Oryza sativa Anthranilate phosphoribosyltransferase (OJ1136_F08.109)

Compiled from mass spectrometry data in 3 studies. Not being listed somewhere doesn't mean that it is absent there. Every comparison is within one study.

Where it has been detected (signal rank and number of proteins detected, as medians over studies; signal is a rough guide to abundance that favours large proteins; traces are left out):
  leaf; rank 3000 of 7800 (3 studies, 2600 to 6400)
  seed; rank 3800 of 6000 (1 study)

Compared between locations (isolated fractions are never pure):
  Oryza sativa; seed vs leaf: 1.8x lower (n=3)